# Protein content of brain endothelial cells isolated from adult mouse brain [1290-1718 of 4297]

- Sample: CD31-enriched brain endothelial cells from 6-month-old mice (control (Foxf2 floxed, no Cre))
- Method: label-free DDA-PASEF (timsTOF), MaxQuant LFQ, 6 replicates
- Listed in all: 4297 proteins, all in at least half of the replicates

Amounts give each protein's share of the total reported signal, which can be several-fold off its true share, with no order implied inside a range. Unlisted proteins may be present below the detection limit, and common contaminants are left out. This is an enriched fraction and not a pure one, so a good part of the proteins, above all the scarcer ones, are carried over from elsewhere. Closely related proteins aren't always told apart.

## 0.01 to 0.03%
- Abcb8
- Abhd16a
- Abi1
- Abracl
- Acly
- Acox1
- Acp1
- Acsl1
- Acyp1
- Adk
- Afdn
- Agk
- Ak1
- Akap12
- Aldh1a1
- Aldh1l1
- Alg2
- Alg5
- Alpl
- Amacr
- Anapc2
- Anxa4
- Ap1g1
- Ap2s1
- App
- Arf5
- Arl1
- Arl3
- Arl8b
- Armc10
- Arpc5
- Arsb
- As3mt
- Atad3a
- Atp2b1
- Atp2b4
- Atp5if1
- Atp6v1c1
- Bax
- Bckdhb
- Bcl2l13
- Bet1
- Blmh
- Bola1
- Bola3
- Bpnt2
- Ca12
- Cacybp
- Camk2d
- Cbln1
- Cd200
- Cdv3
- Cers2
- Chchd6
- Chmp4b
- Chmp5
- Clcc1
- Clip1
- Clptm1
- Cmpk1
- Cnbp
- Cnn2
- Cnpy3
- Cnpy4
- Coa3
- Comtd1
- Copg2
- Cops2
- Cops3
- Copz1
- Cotl1
- Cox17
- Cox7c
- Cpq
- Crat
- Crk
- Cryz
- Cse1l
- Csnk2a1
- Csnk2b
- Csrp2
- Cst3
- Cstb
- Ctcf
- Ctnna2
- Ctsa
- Ctsh
- Cyfip1
- Cyrib
- D2hgdh
- Dag1
- Dars1
- Dctn1
- Ddb1
- Ddt
- Ddx1
- Ddx3x/D1Pas1
- Ddx6
- Denr
- Dhcr7
- Dhrs4
- Dhrs7
- Dlg1
- Dnajc13
- Dnm1l
- Dock4
- Dpp3
- Dpp7
- Dync1li1
- Dync1li2
- Eea1
- Eif2s2
- Eif2s3x
- Eif3a
- Eif3b
- Eif3c
- Eif3d
- Eif3e
- Eif3f
- Eif3g
- Eif3h
- Eif3i
- Eif3l
- Eif3m
- Eif4a2
- Eif4a3
- Eif4g2
- Emb
- Emc10
- Emc3
- Emc4
- Emc7
- Emc8
- Eml1
- Epb41
- Epb41l2
- Epn1
- Epn2
- Epn3
- Eprs1
- Eps15l1
- Eps8l2
- Ermp1
- Ero1a
- F11r
- Fabp5
- Faf2
- Fahd1
- Fam136a
- Farsa
- Fhl1
- Fkbp3
- Fkbp4
- Fkbp8
- Fmnl2
- Fth1
- Galnt2
- Gar1
- Gars1
- Gatad2b
- Gbp3
- Gcat
- Gcdh
- Gde1
- Get3
- Ggt5
- Glo1
- Gm2a
- Gng11
- Gpd1
- Grpel1
- Gsr
- Gstm2
- Gstz1
- H2-K1
- H2-L
- Hars1
- Hdgfl3
- Hectd1
- Heg1
- Hepacam
- Higd1a
- Higd1b
- Hpcal1
- Hsdl2
- Hspa4l
- Hsph1
- Iah1
- Iars1
- Icam2
- Igfbp2
- Inpp1
- Iscu
- Itpr1
- Itpr3
- Kcnk1
- Klc1
- Kras
- Lin7c
- Lrrc8c
- Lsm4
- Macf1
- Macroh2a1
- Magt1
- Map1b
- Map7d1
- Marchf5
- Mavs
- Mcts1
- Me1
- Metap2
- Mindy1
- Mob4
- Mrpl12
- Mrps35
- Msi2
- Mtch1
- Mtnd4
- Mtnd5
- Mtx1
- Mybbp1a
- Myg1
- Myh10
- Myo6
- Myof
- Nadk2
- Napg
- Ncln
- Ndufaf2
- Nedd8
- Nenf
- Nme3
- Nqo1
- Nt5c
- Nub1
- Nucb2
- Nudt21
- Nup210
- Nup54
- Nup85
- Oxsr1
- Palld
- Pck2
- Pdcd6
- Pde2a
- Pdk3
- Pdlim2
- Pdlim7
- Pdpr
- Pds5b
- Pf4
- Pgm5
- Pgp
- Phgdh
- Phyhd1
- Pin1
- Pip4k2a
- Pir
- Pitrm1
- Plcb1
- Plcb4
- Plcd1
- Plp2
- Plpbp
- Plpp3
- Plscr4
- Plxnb2
- Pmm2
- Pofut2
- Ppif
- Ppp1r7
- Ppp5c
- Praf2
- Prep
- Prkar2b
- Prps1
- Prps2
- Psip1
- Psmb5
- Psmb6
- Psmb8
- Psmc6
- Psmd1
- Psmd11
- Psmd13
- Psmd3
- Psmd6
- Ptges2
- Ptgr2
- Ptk2
- Ptpa
- Ptpn11
- Ptrh2
- Qki
- Rab3a
- Rab8a
- Ranbp1
- Rars1
- Rars2
- Rasip1
- Rbbp4
- Rbx1
- Rcc2
- Rcn3
- Rmdn3
- Rnpep
- Rnps1
- Rpe
- Rprd1b
- Rras2
- RTRAF
- Rusf1
- Ruvbl2
- S100a1
- Sacs
- Sae1
- Sar1a
- Sdf2l1
- Sdhd
- Sdr39u1
- Sec11a
- Sec23b
- Sec24c
- Sec62
- Selenof
- Selenom
- Sephs1
- Serpinb1a
- Sf1
- Sf3a1
- Sf3a3
- Sf3b1
- Sf3b2
- Sf3b5
- Sfn
- Shmt2
- Slc12a4
- Slc22a17
- Slc25a10
- Slc30a1
- Slc39a7
- Slc5a6
- Slc6a20a/Slc6a20b
- Slco1c1
- Slfn5
- Smc3
- Snap25
- Snap91
- Snrnp70
- Snrpc
- Snrpd3
- Snrpe
- Sntb1
- Snx1
- Snx2
- Snx6
- Sorbs3
- Sord
- Spag9
- Sparc
- Spcs1
- Spock2
- Srsf4
- Srsf5
- Stam
- Stim1
- Stmn1
- Stra6
- Strap
- Stx3
- Stx5
- Stxbp3
- Sugt1
- Sumo2
- Sun2
- Syne1
- Synm
- Syp
- Tax1bp3
- Tcea1
- Tdrp
- Tgfb1i1
- Them6
- Thnsl1
- Thoc2
- Thrap3
- Thy1
- Timm44
- Timm50
- Tjp2
- Tm9sf4
- Tmed5
- Tmem201
- Tmem256
- Tmod3
- Tmx2
- Tmx4
- Tnks1bp1
- Tnpo1
- Top1
- Tpp2
- Triobp
- Trpv4
- Tsfm
- Tsn
- Tsnax
- Tspan13
- Tspan14
- Tspan2
- Twf2
- Txn2
- Txndc5
- Txnl1
- Txnrd1
- U2af1/U2af1l4
- Ube2d3/Ube2d2
- Ubqln1
- Ubqln2
- Ubxn4
- Uqcc2
- Vars1
- Vps35l
- Vwf
- Wasf2
- Xpo1
- Yme1l1
- Zfr
- Znf512
- Zyx